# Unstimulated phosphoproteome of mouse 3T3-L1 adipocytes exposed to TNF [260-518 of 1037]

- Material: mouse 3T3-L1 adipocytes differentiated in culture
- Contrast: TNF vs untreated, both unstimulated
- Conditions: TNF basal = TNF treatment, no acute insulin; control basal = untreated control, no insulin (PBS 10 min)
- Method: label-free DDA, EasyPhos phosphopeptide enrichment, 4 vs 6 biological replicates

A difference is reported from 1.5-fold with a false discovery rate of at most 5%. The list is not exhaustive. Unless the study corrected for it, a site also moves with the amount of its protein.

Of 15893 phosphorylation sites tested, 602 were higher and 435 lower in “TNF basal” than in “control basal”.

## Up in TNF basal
- Polr1f S325 – DNA-directed RNA polymerase I subunit RPA43 [Q78WZ7]: 3.7-fold, 4/4 agree
- Layn S299 – Layilin [Q8C351]: 3.7-fold, 4/4 agree
- Gsn T282 – Gelsolin [P13020]: 3.7-fold, 4/4 agree
- Casp7 S16 – Caspase-7 [P97864]: 3.7-fold, 4/4 agree
- Ripk2 S362 – Receptor-interacting serine/threonine-protein kinase 2 [P58801]: 3.6-fold, 4/4 agree
- Prr12 S579 – Proline-rich protein 12 [E9PYL2]: 3.6-fold, 3/3 agree
- Synpo S805 – Synaptopodin [Q8CC35]: 3.6-fold, 4/4 agree
- Spp1 S288 – Osteopontin [P10923]: 3.6-fold, 4/4 agree
- Sync S314 – Syncoilin [Q9EPM5]: 3.6-fold, 4/4 agree
- Dclk1 S305 – Serine/threonine-protein kinase DCLK1 [Q9JLM8]: 3.6-fold, 4/4 agree
- Sash1 S503 – SAM and SH3 domain-containing protein 1 [P59808]: 3.6-fold, 4/4 agree
- Specc1 S847 – Cytospin-B [Q5SXY1]: 3.6-fold, 4/4 agree
- Micall2 S143 – MICAL-like protein 2 [Q3TN34]: 3.6-fold, 4/4 agree
- Slk S777 – STE20-like serine/threonine-protein kinase [O54988]: 3.5-fold, 4/4 agree
- Osmr S781 – Oncostatin-M-specific receptor subunit beta [O70458]: 3.5-fold, 4/4 agree
- Marcksl1 T148 – MARCKS-related protein [P28667]: 3.5-fold, 4/4 agree
- Mcc S357 – Mutated in colorectal cancers [E9PWI3]: 3.5-fold, 4/4 agree
- Casp12 S104 – Caspase-12 [O08736]: 3.5-fold, 3/3 agree
- Arhgap31 T666 – Rho GTPase-activating protein 31 [A6X8Z5]: 3.5-fold, 4/4 agree
- Basp1 S173 – Brain acid soluble protein 1 [Q91XV3]: 3.5-fold, 4/4 agree
- Ccdc86 T188 – Coiled-coil domain-containing protein 86 [Q9JJ89]: 3.5-fold, 3/3 agree
- Abl2 S822 – Tyrosine-protein kinase ABL2 [Q4JIM5]: 3.5-fold, 4/4 agree
- Pds5b T1368 – Sister chromatid cohesion protein PDS5 homolog B [Q4VA53]: 3.5-fold, 4/4 agree
- Arhgap31 S765 – Rho GTPase-activating protein 31 [A6X8Z5]: 3.5-fold, 4/4 agree
- Micall2 S150 – MICAL-like protein 2 [Q3TN34]: 3.4-fold, 4/4 agree
- Wdr55 T4 – WD repeat-containing protein 55 [Q9CX97]: 3.4-fold, 2/2 agree
- Hnrnpa3 S112 and/or S116 – Heterogeneous nuclear ribonucleoprotein A3 [Q8BG05]: 3.4-fold, 4/4 agree
- Ltbp2 S491 – Latent-transforming growth factor beta-binding protein 2 [O08999]: 3.4-fold, 4/4 agree
- Lig1 S188 – DNA ligase 1 [P37913]: 3.4-fold, 4/4 agree
- Synm S1075 – Synemin [Q70IV5]: 3.4-fold, 4/4 agree
- Cdh11 S714 – Cadherin-11 [P55288]: 3.4-fold, 4/4 agree
- Ahnak S5393 – AHNAK nucleoprotein [E9Q616]: 3.4-fold, 4/4 agree
- Dclk1 S332 – Serine/threonine-protein kinase DCLK1 [Q9JLM8]: 3.4-fold, 4/4 agree
- Filip1l S1080 – Filamin A-interacting protein 1-like [Q6P6L0]: 3.4-fold, 4/4 agree
- Nes S1837 – Nestin [Q6P5H2]: 3.4-fold, 4/4 agree
- Fth1 S5 – Ferritin heavy chain [P09528]: 3.4-fold, 4/4 agree
- Pcdh7 S1185 – Protocadherin 7 [A0A0A6YY83]: 3.4-fold, 4/4 agree
- Bach1 S448 – Transcription regulator protein BACH1 [P97302]: 3.4-fold, 4/4 agree
- Foxp4 S296 – Forkhead box protein P4 [Q9DBY0]: 3.3-fold, 4/4 agree
- Ptma S2 – Prothymosin alpha [P26350]: 3.3-fold, 4/4 agree
- Golm1 S213 – Golgi membrane protein 1 [Q91XA2]: 3.3-fold, 4/4 agree
- Fam114a1 S121 and/or S122 – Protein Noxp20 [Q9D281]: 3.3-fold, 4/4 agree
- Tnip1 S73 – TNFAIP3-interacting protein 1 [Q9WUU8]: 3.3-fold, 4/4 agree
- Etv6 S169 – Transcription factor ETV6 [P97360]: 3.3-fold, 3/3 agree
- Tpm4 S170 – Tropomyosin alpha-4 chain [Q6IRU2]: 3.3-fold, 4/4 agree
- Tgfb1i1 T33 – Transforming growth factor beta-1-induced transcript 1 protein [Q62219]: 3.3-fold, 4/4 agree
- Etv6 S319 – Transcription factor ETV6 [P97360]: 3.2-fold, 3/3 agree
- Obi1 S715 – ORC ubiquitin ligase 1 [Q8K2Y0]: 3.2-fold, 4/4 agree
- Lima1 S372 – LIM domain and actin-binding protein 1 [Q9ERG0]: 3.2-fold, 2/2 agree
- Esf1 S156 – ESF1 homolog [Q3V1V3]: 3.2-fold, 4/4 agree
- Wac S537 – WW domain-containing adapter protein with coiled-coil [Q924H7]: 3.2-fold, 3/3 agree
- Dclk1 S330 – Serine/threonine-protein kinase DCLK1 [Q9JLM8]: 3.2-fold, 4/4 agree
- Fosl2 S200 – Fos-related antigen 2 [P47930]: 3.2-fold, 4/4 agree
- Nherf1 S273 – Na(+)/H(+) exchange regulatory cofactor NHE-RF1 [P70441]: 3.2-fold, 3/3 agree
- Cabin1 T2118 – Calcineurin-binding protein cabin-1 [G3X8Q1]: 3.2-fold, 4/4 agree
- Basp1 S172 – Brain acid soluble protein 1 [Q91XV3]: 3.2-fold, 3/3 agree
- Nasp T463 and/or S466 – Nuclear autoantigenic sperm protein [Q99MD9]: 3.2-fold, 4/4 agree
- Fnbp1l T496 – Formin-binding protein 1-like [Q8K012]: 3.2-fold, 4/4 agree
- Tnc S72 – Tenascin [Q80YX1]: 3.2-fold, 4/4 agree
- Pml T556 – Protein PML [Q60953]: 3.2-fold, 3/3 agree
- Ndrg1 S330 – Protein NDRG1 [Q62433]: 3.1-fold, 4/4 agree
- Peak1 T1141 – Inactive tyrosine-protein kinase PEAK1 [Q69Z38]: 3.1-fold, 4/4 agree
- Plekho2 S403 – Pleckstrin homology domain-containing family O member 2 [Q8K124]: 3.1-fold, 4/4 agree
- Fnbp4 S791 – Formin-binding protein 4 [Q6ZQ03]: 3.1-fold, 4/4 agree
- Dnaja2 S395 – DnaJ homolog subfamily A member 2 [Q9QYJ0]: 3.1-fold, 4/4 agree
- Tbx18 S127 and/or T137 – T-box transcription factor TBX18 [Q9EPZ6]: 3.1-fold, 4/4 agree
- Synm S1044 – Synemin [Q70IV5]: 3.1-fold, 4/4 agree
- Ccdc86 S283 – Coiled-coil domain-containing protein 86 [Q9JJ89]: 3.1-fold, 4/4 agree
- Fas S313 – Tumor necrosis factor receptor superfamily member 6 [P25446]: 3.1-fold, 3/3 agree
- Sash1 S380 – SAM and SH3 domain-containing protein 1 [P59808]: 3.1-fold, 4/4 agree
- Abi2 S221 – Abl interactor 2 [P62484]: 3.1-fold, 4/4 agree
- Arhgap31 S1093 – Rho GTPase-activating protein 31 [A6X8Z5]: 3.1-fold, 4/4 agree
- Pml T527 – Protein PML [Q60953]: 3-fold, 4/4 agree
- Runx1t1 T565 – Protein CBFA2T1 [Q61909]: 3-fold, 3/3 agree
- Map1a S1580 – Microtubule-associated protein 1A [Q9QYR6]: 3-fold, 4/4 agree
- Tnip1 S279 – TNFAIP3-interacting protein 1 [Q9WUU8]: 3-fold, 4/4 agree
- Nherf1 S275 – Na(+)/H(+) exchange regulatory cofactor NHE-RF1 [P70441]: 3-fold, 4/4 agree
- Dclk1 S334 – Serine/threonine-protein kinase DCLK1 [Q9JLM8]: 3-fold, 3/3 agree
- Rmdn3 S81 – Regulator of microtubule dynamics protein 3 [Q3UJU9]: 3-fold, 2/2 agree
- Rsf1 S401 – Remodeling and spacing factor 1 [E9PWW9]: 3-fold, 4/4 agree
- Dclk1 S337 – Serine/threonine-protein kinase DCLK1 [Q9JLM8]: 3-fold, 4/4 agree
- Sash1 S805 – SAM and SH3 domain-containing protein 1 [P59808]: 3-fold, 4/4 agree
- Zfand3 S129 – AN1-type zinc finger protein 3 [Q497H0]: 3-fold, 4/4 agree
- Dclk1 S307 – Serine/threonine-protein kinase DCLK1 [Q9JLM8]: 2.9-fold, 4/4 agree
- App S441 – Amyloid-beta precursor protein [P12023]: 2.9-fold, 4/4 agree
- Stmn1 S16 – Stathmin [P54227]: 2.9-fold, 4/4 agree
- Synm S1087 – Synemin [Q70IV5]: 2.9-fold, 4/4 agree
- Map4 S798 – Microtubule-associated protein 4 [P27546]: 2.9-fold, 4/4 agree
- Chchd6 S33 – MICOS complex subunit Mic25 [Q91VN4]: 2.9-fold, 4/4 agree
- Etv6 T165 – Transcription factor ETV6 [P97360]: 2.9-fold, 4/4 agree
- Hdgfl2 S640 – Hepatoma-derived growth factor-related protein 2 [Q3UMU9]: 2.9-fold, 4/4 agree
- Sash1 S241 – SAM and SH3 domain-containing protein 1 [P59808]: 2.9-fold, 4/4 agree
- Wdr55 S8 – WD repeat-containing protein 55 [Q9CX97]: 2.9-fold, 4/4 agree
- Arhgap31 S1163 – Rho GTPase-activating protein 31 [A6X8Z5]: 2.9-fold, 4/4 agree
- Phactr4 S174 – Phosphatase and actin regulator 4 [Q501J7]: 2.9-fold, 4/4 agree
- Fbn1 S2566 – Fibrillin-1 [Q61554]: 2.9-fold, 4/4 agree
- Chchd3 S112 – MICOS complex subunit Mic19 [Q9CRB9]: 2.8-fold, 4/4 agree
- Tnks1bp1 S1136 – 182 kDa tankyrase-1-binding protein [P58871]: 2.8-fold, 4/4 agree
- Vcan S2585 – Versican core protein [Q62059]: 2.8-fold, 4/4 agree
- Hnrnpk S216 – Heterogeneous nuclear ribonucleoprotein K [P61979]: 2.8-fold, 4/4 agree
- Epb41l3 S601 – Band 4.1-like protein 3 [Q9WV92]: 2.8-fold, 4/4 agree
- Epb41l3 S599 – Band 4.1-like protein 3 [Q9WV92]: 2.8-fold, 4/4 agree
- Plekho2 S395 – Pleckstrin homology domain-containing family O member 2 [Q8K124]: 2.8-fold, 4/4 agree
- Slbp S20 and/or S23 – Histone RNA hairpin-binding protein [P97440]: 2.8-fold, 4/4 agree
- Sash1 S723 – SAM and SH3 domain-containing protein 1 [P59808]: 2.8-fold, 4/4 agree
- Rmdn3 S10 – Regulator of microtubule dynamics protein 3 [Q3UJU9]: 2.8-fold, 4/4 agree
- Dnttip2 S352 – Deoxynucleotidyltransferase terminal-interacting protein 2 [Q8R2M2]: 2.8-fold, 3/3 agree
- Sash1 S400 – SAM and SH3 domain-containing protein 1 [P59808]: 2.8-fold, 4/4 agree
- Golga1 S36 – Golgin subfamily A member 1 [Q9CW79]: 2.7-fold, 4/4 agree
- Ktn1 S75 – Kinectin [Q61595]: 2.7-fold, 4/4 agree
- Vcan S2586 – Versican core protein [Q62059]: 2.7-fold, 4/4 agree
- Runx1t1 S390 – Protein CBFA2T1 [Q61909]: 2.7-fold, 4/4 agree
- Marcksl1 S104 – MARCKS-related protein [P28667]: 2.7-fold, 4/4 agree
- Runx1 S212 – Runt-related transcription factor 1 [Q03347]: 2.7-fold, 4/4 agree
- Ppp1r18 S208 – Phostensin [Q8BQ30]: 2.7-fold, 4/4 agree
- Sash1 S500 – SAM and SH3 domain-containing protein 1 [P59808]: 2.7-fold, 4/4 agree
- Stmn1 S25 – Stathmin [P54227]: 2.7-fold, 4/4 agree
- Sh3kbp1 S274 – SH3 domain-containing kinase-binding protein 1 [Q8R550]: 2.7-fold, 4/4 agree
- Filip1l S789 – Filamin A-interacting protein 1-like [Q6P6L0]: 2.7-fold, 4/4 agree
- Foxo3 S7 and/or S12 – Forkhead box protein O3 [Q9WVH4]: 2.7-fold, 4/4 agree
- Nherf1 S264 – Na(+)/H(+) exchange regulatory cofactor NHE-RF1 [P70441]: 2.7-fold, 4/4 agree
- Crybg1 S489 – Crystallin beta-gamma domain containing 1 [A0A0G2JG52]: 2.7-fold, 2/2 agree
- Tns1 S561 – Tensin-1 [E9Q0S6]: 2.7-fold, 4/4 agree
- Hnrnpa2b1 S102 – Heterogeneous nuclear ribonucleoproteins A2/B1 [O88569]: 2.7-fold, 4/4 agree
- Ecm1 S556 – Extracellular matrix protein 1 [Q61508]: 2.7-fold, 4/4 agree
- Spp1 Y166 – Osteopontin [P10923]: 2.7-fold, 4/4 agree
- Tacc1 S45 – Transforming acidic coiled-coil-containing protein 1 [Q6Y685]: 2.7-fold, 4/4 agree
- Hirip3 S80 – HIRA-interacting protein 3 [Q8BLH7]: 2.7-fold, 4/4 agree
- Arhgap31 S850 – Rho GTPase-activating protein 31 [A6X8Z5]: 2.7-fold, 2/2 agree

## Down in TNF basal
- Bud13 S248 – BUD13 homolog [Q8R149]: 2.7-fold, 4/4 agree
- Gys1 S672 – Glycogen [starch] synthase, muscle [Q9Z1E4]: 2.6-fold, 4/4 agree
- Acly S455 – ATP-citrate synthase [Q91V92]: 2.6-fold, 4/4 agree
- Asns S218 – Asparagine synthetase [glutamine-hydrolyzing] [Q61024]: 2.6-fold, 4/4 agree
- Smarca4 S695 – SWI/SNF-related matrix-associated actin-dependent regulator of chromatin subfamily A member 4 [Q3TKT4]: 2.6-fold, 4/4 agree
- Fasn S2201 – Fatty acid synthase [P19096]: 2.6-fold, 2/2 agree
- Gnpat Y24 – Dihydroxyacetone phosphate acyltransferase [P98192]: 2.6-fold, 3/3 agree
- Kbtbd11 S316 – Kelch repeat and BTB domain-containing protein 11 [Q8BNW9]: 2.6-fold, 4/4 agree
- Eepd1 S106 – Endonuclease/exonuclease/phosphatase family domain-containing protein 1 [Q3TGW2]: 2.6-fold, 4/4 agree
- Kif1b S1659 – Kinesin-like protein KIF1B [Q60575]: 2.6-fold, 3/3 agree
- Anxa2 S18 – Annexin A2 [P07356]: 2.6-fold, 3/3 agree
- Fam8a1 T35 – Family with sequence similarity 8, member A1 [Q3URQ4]: 2.6-fold, 4/4 agree
- Kif21a S1241 – Kinesin-like protein KIF21A [Q9QXL2]: 2.6-fold, 3/3 agree
- Trpm7 S1300 – Transient receptor potential cation channel subfamily M member 7 [Q923J1]: 2.6-fold, 4/4 agree
- Fam13a S322 – Protein FAM13A [Q8BGI4]: 2.5-fold, 4/4 agree
- Hnrnpul2 S191 – Heterogeneous nuclear ribonucleoprotein U-like protein 2 [Q00PI9]: 2.5-fold, 4/4 agree
- Fam241a S38 – Uncharacterized protein FAM241A [Q9CZL2]: 2.5-fold, 4/4 agree
- Ccdc125 S56 – Coiled-coil domain-containing protein 125 [Q5U465]: 2.5-fold, 3/3 agree
- Gys1 S649 – Glycogen [starch] synthase, muscle [Q9Z1E4]: 2.5-fold, 4/4 agree
- Phkb S19 – Phosphorylase b kinase regulatory subunit beta [Q7TSH2]: 2.5-fold, 4/4 agree
- Wasl Y253 – Actin nucleation-promoting factor WASL [Q91YD9]: 2.5-fold, 4/4 agree
- Huwe1 S3758 – E3 ubiquitin-protein ligase HUWE1 [Q7TMY8]: 2.5-fold, 4/4 agree
- Ptdss2 S16 – Phosphatidylserine synthase 2 [Q9Z1X2]: 2.5-fold, 4/4 agree
- Acss2 S263 – Acetyl-coenzyme A synthetase, cytoplasmic [Q9QXG4]: 2.5-fold, 4/4 agree
- Uba1 S810 – Ubiquitin-like modifier-activating enzyme 1 [Q02053]: 2.5-fold, 4/4 agree
- Coasy S177 – Bifunctional coenzyme A synthase [Q9DBL7]: 2.5-fold, 4/4 agree
- Gramd1b S274 – Protein Aster-B [Q80TI0]: 2.5-fold, 4/4 agree
- Pitpnm2 S688 – Membrane-associated phosphatidylinositol transfer protein 2 [Q6ZPQ6]: 2.5-fold, 3/3 agree
- Smarca4 T1390 – SWI/SNF-related matrix-associated actin-dependent regulator of chromatin subfamily A member 4 [Q3TKT4]: 2.5-fold, 4/4 agree
- Speg S2042 – Striated muscle-specific serine/threonine-protein kinase [Q62407]: 2.5-fold, 4/4 agree
- Myh10 S1952 – Myosin-10 [Q61879]: 2.5-fold, 4/4 agree
- Plekhm1 S291 – Pleckstrin homology domain-containing family M member 1 [Q7TSI1]: 2.5-fold, 4/4 agree
- Jade3 S570 – Protein Jade-3 [Q6IE82]: 2.5-fold, 3/3 agree
- Trarg1 S84 – Trafficking regulator of GLUT4 1 [Q8C838]: 2.5-fold, 4/4 agree
- Dock7 S1428 – Dedicator of cytokinesis protein 7 [Q8R1A4]: 2.5-fold, 4/4 agree
- Snta1 S195 – Alpha-1-syntrophin [Q61234]: 2.5-fold, 4/4 agree
- Kif21a T1244 – Kinesin-like protein KIF21A [Q9QXL2]: 2.5-fold, 4/4 agree
- Tmem41b S10 – Transmembrane protein 41B [Q8K1A5]: 2.5-fold, 4/4 agree
- Eepd1 S112 – Endonuclease/exonuclease/phosphatase family domain-containing protein 1 [Q3TGW2]: 2.4-fold, 4/4 agree
- Tmem45b S275 – Transmembrane protein 45B [Q8VCZ2]: 2.4-fold, 4/4 agree
- Myo1c S1041 – Unconventional myosin-Ic [Q9WTI7]: 2.4-fold, 4/4 agree
- Cped1 S561 – Cadherin-like and PC-esterase domain containing 1 [B2RX70]: 2.4-fold, 4/4 agree
- Ppp1r3d S25 – Protein phosphatase 1 regulatory subunit [A2AJW4]: 2.4-fold, 4/4 agree
- Dysf S193 – Dysferlin [Q9ESD7]: 2.4-fold, 4/4 agree
- Acly S653 – ATP-citrate synthase [Q91V92]: 2.4-fold, 4/4 agree
- Fasn S2190 – Fatty acid synthase [P19096]: 2.4-fold, 3/3 agree
- Trarg1 S85 – Trafficking regulator of GLUT4 1 [Q8C838]: 2.4-fold, 4/4 agree
- Tmem94 S221 and/or S225 – Transmembrane protein 94 [Q7TSH8]: 2.4-fold, 4/4 agree
- Zdhhc5 S299 – Palmitoyltransferase ZDHHC5 [Q8VDZ4]: 2.4-fold, 4/4 agree
- Slc25a4 S42 – ADP/ATP translocase 1 [P48962]: 2.4-fold, 4/4 agree
- Amfr S542 – E3 ubiquitin-protein ligase AMFR [Q9R049]: 2.4-fold, 3/3 agree
- Adrb3 S243 – Beta-3 adrenergic receptor [P25962]: 2.4-fold, 2/2 agree
- Dyrk1a Y321 – Dual specificity tyrosine-phosphorylation-regulated kinase 1A [Q61214]: 2.4-fold, 4/4 agree
- Ptpn14 S762 – Tyrosine-protein phosphatase non-receptor type 14 [Q62130]: 2.4-fold, 3/3 agree
- Pitpnm2 S630 – Membrane-associated phosphatidylinositol transfer protein 2 [Q6ZPQ6]: 2.4-fold, 4/4 agree
- Serhl S166 – Serine hydrolase-like protein [Q9EPB5]: 2.4-fold, 3/3 agree
- Cdc42bpb S1692 – Serine/threonine-protein kinase MRCK beta [Q7TT50]: 2.4-fold, 4/4 agree
- Ppp2r5a S41 – Serine/threonine-protein phosphatase 2A 56 kDa regulatory subunit alpha isoform [Q6PD03]: 2.4-fold, 4/4 agree
- Zdhhc5 S296 – Palmitoyltransferase ZDHHC5 [Q8VDZ4]: 2.4-fold, 4/4 agree
- P2ry2 S329 – P2Y purinoceptor 2 [P35383]: 2.3-fold, 3/3 agree
- Calcoco1 S208 – Calcium-binding and coiled-coil domain-containing protein 1 [Q8CGU1]: 2.3-fold, 4/4 agree
- Eif4g3 T441 – Eukaryotic translation initiation factor 4 gamma 3 [Q80XI3]: 2.3-fold, 4/4 agree
- Tbc1d4 S604 – TBC1 domain family member 4 [Q8BYJ6]: 2.3-fold, 3/3 agree
- Epb41l1 S639 – Band 4.1-like protein 1 [Q9Z2H5]: 2.3-fold, 4/4 agree
- Prp4k S366 and/or S368 – Serine/threonine-protein kinase PRP4 homolog [Q61136]: 2.3-fold, 4/4 agree
- Lsp1 T166 – Lymphocyte-specific protein 1 [P19973]: 2.3-fold, 4/4 agree
- Gys1 S652 – Glycogen [starch] synthase, muscle [Q9Z1E4]: 2.3-fold, 4/4 agree
- Vmn1r210 S153 – Vomeronasal type-1 receptor [Q8R274]: 2.3-fold, 4/4 agree
- Ptbp3 S27 – Polypyrimidine tract-binding protein 3 [Q8BHD7]: 2.3-fold, 3/3 agree
- Mast3 S156 – Microtubule-associated serine/threonine-protein kinase 3 [Q3U214]: 2.3-fold, 3/3 agree
- Mideas S692 – Mitotic deacetylase associated SANT domain protein [E9Q2I4]: 2.3-fold, 4/4 agree
- Raf1 S621 – RAF proto-oncogene serine/threonine-protein kinase [Q99N57]: 2.3-fold, 4/4 agree
- Arhgap5 S968 – Rho GTPase-activating protein 5 [P97393]: 2.3-fold, 4/4 agree
- Nfia T370 – Nuclear factor 1 A-type [Q02780]: 2.3-fold, 4/4 agree
- Ep400 S923 – E1A-binding protein p400 [Q8CHI8]: 2.3-fold, 4/4 agree
- Mtmr2 S58 – Phosphatidylinositol-3,5-bisphosphate 3-phosphatase MTMR2 [Q9Z2D1]: 2.3-fold, 4/4 agree
- Mast3 S1229 – Microtubule-associated serine/threonine-protein kinase 3 [Q3U214]: 2.3-fold, 4/4 agree
- Tbc1d9b S997 – TBC1 domain family member 9B [Q5SVR0]: 2.3-fold, 2/2 agree
- Map3k20 S691 – Mitogen-activated protein kinase kinase kinase 20 [Q9ESL4]: 2.3-fold, 4/4 agree
- Jade3 S566 – Protein Jade-3 [Q6IE82]: 2.3-fold, 4/4 agree
- Irs2 S303 – Insulin receptor substrate 2 [P81122]: 2.3-fold, 4/4 agree
- Cycs Y98 – Cytochrome c, somatic [P62897]: 2.3-fold, 3/3 agree
- Smpd4 S749 – Sphingomyelin phosphodiesterase 4 [Q6ZPR5]: 2.3-fold, 3/3 agree
- Acaca S29 – Acetyl-CoA carboxylase 1 [Q5SWU9]: 2.3-fold, 4/4 agree
- Mta3 T429 – Metastasis-associated protein MTA3 [Q924K8]: 2.3-fold, 4/4 agree
- Slc4a4 S257 – Electrogenic sodium bicarbonate cotransporter 1 [O88343]: 2.3-fold, 4/4 agree
- Ppp2r5a S46 – Serine/threonine-protein phosphatase 2A 56 kDa regulatory subunit alpha isoform [Q6PD03]: 2.3-fold, 4/4 agree
- Pnpla6 S433 – Patatin-like phospholipase domain-containing protein 6 [Q3TRM4]: 2.3-fold, 4/4 agree
- Tns1 S545 – Tensin-1 [E9Q0S6]: 2.2-fold, 4/4 agree
- Lipe S595 – Hormone-sensitive lipase [P54310]: 2.2-fold, 2/2 agree
- Hipk2 Y361 – Homeodomain-interacting protein kinase 2 [Q9QZR5]: 2.2-fold, 3/3 agree
- Atp13a1 S896 – Endoplasmic reticulum transmembrane helix translocase [Q9EPE9]: 2.2-fold, 4/4 agree
- Elac2 S797 – Zinc phosphodiesterase ELAC protein 2 [Q80Y81]: 2.2-fold, 4/4 agree
- Usp34 S3447 – Ubiquitin carboxyl-terminal hydrolase 34 [Q6ZQ93]: 2.2-fold, 4/4 agree
- Ndrg2 S332 – Protein NDRG2 [Q9QYG0]: 2.2-fold, 4/4 agree
- Phka2 S1015 – Phosphorylase b kinase regulatory subunit alpha, liver isoform [Q8BWJ3]: 2.2-fold, 4/4 agree
- Gtpbp1 S25 – GTP-binding protein 1 [O08582]: 2.2-fold, 4/4 agree
- Pc S293 – Pyruvate carboxylase, mitochondrial [Q05920]: 2.2-fold, 4/4 agree
- Prkag2 S196 – 5'-AMP-activated protein kinase subunit gamma-2 [Q91WG5]: 2.2-fold, 4/4 agree
- Pex1 S1212 – Peroxisomal ATPase PEX1 [Q5BL07]: 2.2-fold, 4/4 agree
- Prp4k Y849 – Serine/threonine-protein kinase PRP4 homolog [Q61136]: 2.2-fold, 4/4 agree
- Slc4a4 S245 – Electrogenic sodium bicarbonate cotransporter 1 [O88343]: 2.2-fold, 2/2 agree
- Mon1a S31 – Vacuolar fusion protein MON1 homolog A [Q6PDG8]: 2.2-fold, 4/4 agree
- Eif4g1 S1081 – Eukaryotic translation initiation factor 4 gamma 1 [Q6NZJ6]: 2.2-fold, 4/4 agree
- Abca2 S1327 and/or S1331 – ATP-binding cassette sub-family A member 2 [P41234]: 2.2-fold, 4/4 agree
- Clec16a S406 – Protein CLEC16A [Q80U30]: 2.2-fold, 4/4 agree
- Znf423 S616 – Zinc finger protein 423 [Q80TS5]: 2.2-fold, 4/4 agree
- Lipe S542 – Hormone-sensitive lipase [P54310]: 2.2-fold, 4/4 agree
- Pgd S126 – 6-phosphogluconate dehydrogenase, decarboxylating [Q9DCD0]: 2.2-fold, 4/4 agree
- Selenbp1/Selenbp2 S111 – Methanethiol oxidase [P17563]: 2.2-fold, 2/2 agree
- Plin1 S174 – Perilipin-1 [Q8CGN5]: 2.2-fold, 4/4 agree
- Nrip1 S672 – Nuclear receptor-interacting protein 1 [Q8CBD1]: 2.2-fold, 4/4 agree
- Lsp1 S168 – Lymphocyte-specific protein 1 [P19973]: 2.2-fold, 4/4 agree
- Lpin1 Y102 – Phosphatidate phosphatase LPIN1 [Q91ZP3]: 2.2-fold, 4/4 agree
- Slc2a13 S629 and/or S634 – Proton myo-inositol cotransporter [Q3UHK1]: 2.2-fold, 4/4 agree
- Tns1 S1554 – Tensin-1 [E9Q0S6]: 2.1-fold, 4/4 agree
- Miga2 S276 – Mitoguardin 2 [Q8BK03]: 2.1-fold, 4/4 agree
- Acaca S25 – Acetyl-CoA carboxylase 1 [Q5SWU9]: 2.1-fold, 4/4 agree
- Depdc5 S1518 – GATOR1 complex protein DEPDC5 [P61460]: 2.1-fold, 4/4 agree
- Osbp S349 – Oxysterol-binding protein 1 [Q3B7Z2]: 2.1-fold, 4/4 agree
- Zfp619 S315 – Zinc finger protein 619 [G3X9T2]: 2.1-fold, 4/4 agree
- Abcc4 T646 – ATP-binding cassette sub-family C member 4 [E9Q236]: 2.1-fold, 4/4 agree
- Arfgef2 S1521 – Brefeldin A-inhibited guanine nucleotide-exchange protein 2 [A2A5R2]: 2.1-fold, 4/4 agree
- Prp4k S354 and/or S356 – Serine/threonine-protein kinase PRP4 homolog [Q61136]: 2.1-fold, 4/4 agree
- Pfkl S775 – ATP-dependent 6-phosphofructokinase, liver type [P12382]: 2.1-fold, 4/4 agree
- Sec16a S2043 – Protein transport protein Sec16A [E9QAT4]: 2.1-fold, 4/4 agree
- Pitpnm1 S300 – Membrane-associated phosphatidylinositol transfer protein 1 [O35954]: 2.1-fold, 4/4 agree
- Arid2 S631 – AT-rich interactive domain-containing protein 2 [E9Q7E2]: 2.1-fold, 3/3 agree
- Acacb S136 – Acetyl-CoA carboxylase 2 [E9Q4Z2]: 2.1-fold, 4/4 agree
- Arhgap24 S414 – Rho GTPase-activating protein 24 [Q8C4V1]: 2.1-fold, 4/4 agree